== Toxoplasma gondii TGGT1_223140 (tRNA binding domain-containing protein) [S7UK62] ==

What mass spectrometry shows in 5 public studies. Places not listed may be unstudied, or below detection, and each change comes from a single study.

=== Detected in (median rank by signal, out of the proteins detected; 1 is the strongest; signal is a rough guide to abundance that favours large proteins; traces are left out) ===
- tachyzoites: rank 480 of 4400 (3 studies, 430 to 480)
- cultured cells: rank 390 of 2600 (1 study)

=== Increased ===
- Toxoplasma gondii infection vs uninfected [cultured human cells]: quantified only in infected (n=6)